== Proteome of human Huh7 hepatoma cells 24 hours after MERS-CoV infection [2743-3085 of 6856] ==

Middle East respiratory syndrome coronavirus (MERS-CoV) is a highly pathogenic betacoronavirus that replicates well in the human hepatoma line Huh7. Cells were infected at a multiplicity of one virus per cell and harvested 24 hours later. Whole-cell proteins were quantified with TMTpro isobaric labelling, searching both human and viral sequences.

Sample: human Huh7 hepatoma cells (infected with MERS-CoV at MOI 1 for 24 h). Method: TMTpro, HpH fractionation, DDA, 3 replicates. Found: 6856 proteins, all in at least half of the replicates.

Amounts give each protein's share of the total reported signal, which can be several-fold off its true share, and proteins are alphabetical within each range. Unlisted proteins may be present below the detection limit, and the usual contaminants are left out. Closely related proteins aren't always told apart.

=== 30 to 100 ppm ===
ABCB6
ABCC1
ABCC4
ABHD16A
ACP1
ADAM10
ADGRL2
ADPGK
AGPAT5
AK1
AKR1B1
ALAS1
ALKBH5
AMACR
ANKLE2
ANKRD28
ANKRD52
ANKZF1
AP1S1
APPL2
ARFGEF1
ARHGAP17
ARHGEF11
ARID3B
ARMC1
ARMC8
ARPC5L
ATG16L1
ATP5MK
ATP6V0A2
ATRN
AUH
B3GALT6
B3GAT3
B4GALT4
B4GAT1
BCS1L
BDH2
BID
BIRC6
BOLA2
BRAT1
BRD1
BSDC1
C11orf98
C19orf53
C2
C9orf78
CASP6
CCDC25
CCDC50
CCDC9
CCDC93
CDC34
CDC42BPB
CDCA8
CDK9
CDS2
CEACAM1
CERT1
CFL2
CHAF1B
CHD3
CHLSN
CIT
CLCN7
CLNS1A
COBLL1
COPS5
COQ6
COX7A2L
CP
CRELD2
CSNK1A1
CSTB
CSTF2T
CTSC
CXADR
CYRIB
CZIB
DAD1
DAG1
DBI
DCTN4
DDX28
DDX39A
DDX51
DDX55
DENND10
DGAT1
DHX29
DHX33
DHX35
DMD
DNAJB4
DNAJB6
DNMT3A
EDC3
EED
EFL1
EIF1
EIF6
EMC3
ENSA
EPB41L5
EPCAM
ERG28
EXOSC3
EXTL2
FAF1
FAM210A
FLRT3
FLVCR1
FNBP1
FOCAD
FXR2
GALNT4
GET3
GMFB
GOLPH3
GOSR2
GPAT4
GPX7
GSN
GTF2H3
H2AC21
HAUS5
HEATR3
HLTF
HMGCS2
HNRNPH2
HOMER3
HOOK3
HSCB
IGBP1
IGSF1
IMP4
IMPA1
INF2
INTS11
INTS13
INTS4
INTS7
IPO11
ISCA1
ISG15
ITCH
ITGA5
KIAA2013
KIF1C
KIF2C
KLC4
KRR1
KYAT3
L2HGDH
LAD1
LAMTOR1
LAS1L
LCLAT1
LPIN2
LYPLAL1
LZIC
MAP2K4
MCM3AP
MCUR1
MED6
METTL17
MGST2
MGST3
MINPP1
MLH1
MPC2
MPHOSPH6
MPHOSPH8
MPZL1
MRPL17
MRPL2
MRPL20
MRPL4
MRPL48
MRPS18B
MRPS28
MRPS6
MSI1
MTARC1
MTERF3
MTF2
MYORG
NAA10
NACC1
NAE1
NBEAL1
NBN
NDRG1
NDRG3
NDUFA8
NDUFAF1
NDUFB4
NEK7
NELFCD
NF1
NHLRC3
NID1
NMD3
NOL8
NOP9
NSUN4
NTPCR
OPTN
OXNAD1
PACSIN3
PALLD
PCSK9
PDE12
PEX13
PEX14
PEX3
PFDN1
PHLDB2
PHPT1
PI4K2B
PIN1
PIN4
POLR2C
POLR3D
PPCS
PPIL2
PPP1R8
PPP3CA
PREB
PRSS3
PSMF1
PURB
QNG1
QRICH1
RAB11FIP1
RAB11FIP5
RAB4A
RABGGTB
RAC1
RBM15B
RBM33
RHOG
RHOT2
RIOX1
RIOX2
RMND5A
RPL26
RPRD1A
RPUSD2
S100A10
S100A13
SAP30BP
SBNO1
SCAF8
SCAMP4
SCD
SCPEP1
SENP3
SH3TC1
SKIC2
SKP1
SLC12A4
SLC12A9
SLC25A19
SLC27A4
SLC38A1
SLC4A1AP
SLC4A7
SLC7A2
SLC7A5
SNAP29
SNRPC
SNRPD1
SNRPD3
SPG7
SPTY2D1
SRCAP
SRPK2
STK26
SUN2
SYNGR2
SYNRG
SYPL1
TACO1
TAF5
TAPT1
TASOR2
TATDN1
TBC1D4
TBC1D8B
TBCD
TERF2
TEX2
TGFBI
THUMPD1
TJP3
TMA16
TMED5
TMX4
TOR1B
TRA2B
TRAPPC3
TRIM56
TRIP11
TRIP13
TRIP4
TRMT1
TRMT1L
TRMU
TTC13
TTC27
TXNRD2
UBE2Q1
UBE4A
UPF2
UQCR10
USE1
USP19
USP48
VCPIP1
VPS16
VPS41
VPS4A
VPS51
VPS52
VPS53
VTA1
VTI1B
WRN
WRNIP1
YEATS2
YEATS4
YIPF4
YTHDC2
ZC3H7A
ZC3H7B
ZC3HAV1L
ZGPAT
ZNF207
ZNF444
ZNF512
ZNF830